## Chaetomium thermophilum 40S ribosomal protein S14-like protein (CTHT_0071230)

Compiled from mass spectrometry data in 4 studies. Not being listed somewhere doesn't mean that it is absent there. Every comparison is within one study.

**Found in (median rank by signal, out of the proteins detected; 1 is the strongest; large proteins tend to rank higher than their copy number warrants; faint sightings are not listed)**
cultured cells: #50 of 5000 (1 study)
mycelium: #350 of 3700 (1 study)

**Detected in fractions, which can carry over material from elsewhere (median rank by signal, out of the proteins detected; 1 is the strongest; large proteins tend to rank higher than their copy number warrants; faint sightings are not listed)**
cultured cells, high-molecular-weight SEC fractions: #20 of 3000 (1 study)

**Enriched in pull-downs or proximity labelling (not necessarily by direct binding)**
Naa15 pull-down vs untagged wild-type control — IgG-Sepharose TAP pull-outs from mycelium of Chaetomium thermophilum — 5.6× (n=3)